# Hex2Cer 34:1;O2

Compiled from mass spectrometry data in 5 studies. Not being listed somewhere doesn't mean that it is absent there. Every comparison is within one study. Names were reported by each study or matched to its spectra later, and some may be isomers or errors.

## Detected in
blood plasma (Homo sapiens) [1 study]
stool (Homo sapiens) [1 study]
A375 cells (Homo sapiens) [1 study]
C2C12 cells (Mus musculus) [1 study]
kidney (Mus musculus) [1 study]

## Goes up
human A375 melanoma cells; vemurafenib-resistant vs parental: 3.8× (n=4)
microdissected lung airways of adult female BALB/c mice; house dust mite sensitization vs saline, filtered air: 7× (n=8)
microdissected lung airways of adult male BALB/c mice; house dust mite sensitization vs saline, filtered air: 3.5× (n=8)

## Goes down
human A375 melanoma cells; ranolazine vs no ranolazine, in vemurafenib-resistant cells: 2.2× (n=4)